Arabidopsis thaliana Furry (F13G24.260)

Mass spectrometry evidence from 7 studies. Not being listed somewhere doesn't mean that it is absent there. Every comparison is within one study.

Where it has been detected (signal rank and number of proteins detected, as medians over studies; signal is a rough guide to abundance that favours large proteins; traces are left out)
  seed  no. 1700 of 7800 (1 study)
  rosette  no. 940 of 1600 (1 study)
  mature pollen  no. 1600 of 3700 (1 study)

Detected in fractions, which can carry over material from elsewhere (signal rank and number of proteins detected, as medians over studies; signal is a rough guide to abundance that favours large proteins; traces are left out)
  leaf, thylakoid membranes  no. 400 of 2000 (1 study)
  seed, polysomes  no. 1600 of 6400 (1 study)

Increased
  lincomycin vs untreated, in Col-0 [6-day-old Arabidopsis thaliana Col-0 seedlings]: 1.6x (n=3)

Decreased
  iron deficiency vs control [rosette leaves of hydroponically grown Arabidopsis thaliana Col-0 plants]: 1.7x (n=4)
  simultaneous copper and iron deficiency vs control [rosette leaves of hydroponically grown Arabidopsis thaliana Col-0 plants]: 1.6x (n=4)